Ocrl (Inositol polyphosphate 5-phosphatase OCRL), Rattus norvegicus

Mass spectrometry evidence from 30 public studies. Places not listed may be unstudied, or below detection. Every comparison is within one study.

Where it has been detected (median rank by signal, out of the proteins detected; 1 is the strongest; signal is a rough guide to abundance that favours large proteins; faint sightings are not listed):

* neurointermediate lobe of pituitary; rank 1100 of 7400 (2 studies, 1000 to 1100)
* nucleus accumbens; rank 1100 of 5900 (2 studies, 360 to 1800)
* lateral septum; rank 920 of 3800 (1 study)
* frontal cortex; rank 1500 of 5800 (2 studies, 910 to 2200)
* spinal cord; rank 1700 of 6200 (3 studies, 500 to 3700)
* medial amygdala; rank 1500 of 4500 (1 study)
* medial prefrontal cortex; rank 1800 of 4500 (1 study)
* hippocampus; rank 2000 of 4800 (7 studies, 1400 to 2700)
* INS-1 832/13 cells; rank 1700 of 3200 (1 study)
* cerebral cortex; rank 2200 of 3900 (1 study)
* brain; rank 2700 of 5500 (2 studies, 1900 to 3600)
* cerebellum molecular layer; rank 3000 of 5100 (1 study)
* INS-1E cells; rank 4400 of 10000 (1 study)
* INS-1 cells; rank 3400 of 5000 (1 study)
* cultured neuronal cells; rank 4100 of 6300 (1 study)
* heart primordium; rank 4600 of 7200 (1 study)
* bone marrow mesenchymal stromal cells; rank 4900 of 7300 (1 study)
* primitive heart tube; rank 5000 of 7100 (1 study)

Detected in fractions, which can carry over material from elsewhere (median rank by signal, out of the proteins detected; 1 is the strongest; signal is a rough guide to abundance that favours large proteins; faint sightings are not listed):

* frontal cortex, synaptosomes; rank 880 of 6700 (1 study)
* brain, synaptic vesicles; rank 710 of 3200 (1 study)
* hippocampus, synaptoneurosomes; rank 1100 of 3800 (1 study)

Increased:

* neonatal rat ventricular myocytes in culture | Tbx18 transduction vs GFP transduction | 1.4× (n=5)

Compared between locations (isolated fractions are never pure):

* Rattus norvegicus INS-1E cells | membrane fraction vs total lysate | 1.5× lower (n=3)
* Rattus norvegicus INS-1E cells | nucleus vs total lysate | 1.8× lower (n=3)